== hmgcl – hydroxymethylglutaryl-CoA lyase, Danio rerio [F1QTF0] ==

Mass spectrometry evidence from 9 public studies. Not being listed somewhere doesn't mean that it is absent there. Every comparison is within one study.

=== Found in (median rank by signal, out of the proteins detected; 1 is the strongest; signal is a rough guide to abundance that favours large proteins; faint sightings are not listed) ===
- ventricle [rank 470 of 5000 (1 study)]
- atrium [rank 670 of 5300 (1 study)]
- liver [rank 700 of 5200 (1 study)]
- heart [rank 750 of 1200 (1 study)]
- gastrointestinal tract [rank 1000 of 1700 (1 study)]
- sperm [rank 1700 of 4700 (1 study)]
- larval trunk [rank 2100 of 5700 (1 study)]
- PAC2 cells [rank 2400 of 6400 (1 study)]
- eye [rank 1600 of 2700 (1 study)]
- larva [rank 2500 of 6000 (1 study)]